== PPEF1 Serine/threonine-protein phosphatase with EF-hands 1, Homo sapiens [O14829] ==

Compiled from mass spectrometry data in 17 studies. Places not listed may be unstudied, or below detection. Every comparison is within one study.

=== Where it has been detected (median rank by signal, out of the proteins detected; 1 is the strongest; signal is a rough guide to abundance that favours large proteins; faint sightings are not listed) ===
- sperm — rank 720 of 2600 (9 studies, middle half 610 to 790)
- hippocampal graft (Homo sapiens with Mus musculus) — rank 1900 of 7600 (1 study)
- white matter — rank 4400 of 6900 (1 study)
- cortical organoids — rank 4200 of 6100 (1 study)
- prefrontal cortex — rank 5700 of 8500 (1 study)

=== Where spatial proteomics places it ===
- plasma membrane — iNeurons

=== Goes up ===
- 10-week cortical organoids differentiated from human induced pluripotent stem cells vs human induced pluripotent stem cells (UCLiOO017-A-1 line); cortical organoids (IDMA medium) vs undifferentiated iPSCs: quantified only in IDMA organoid (n=3)
- 10-week cortical organoids differentiated from human induced pluripotent stem cells vs human induced pluripotent stem cells (UCLiOO017-A-1 line); cortical organoids (BrainPhys medium) vs undifferentiated iPSCs: quantified only in BrainPhys organoid (n=3)
- intact dorsal forebrain-enriched telencephalic organoids grown from human H9 embryonic stem cells; day 90 vs day 60: 1.4x (n=3)

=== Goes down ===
- frontal cortex tissue homogenates from human donors; Alzheimer's disease (Braak 4-6) vs non-demented controls (Braak 0-3): 2x (n=30)
- tissue-engineered human veins; reconditioning with whole blood vs decellularized: 2.2x (n=15)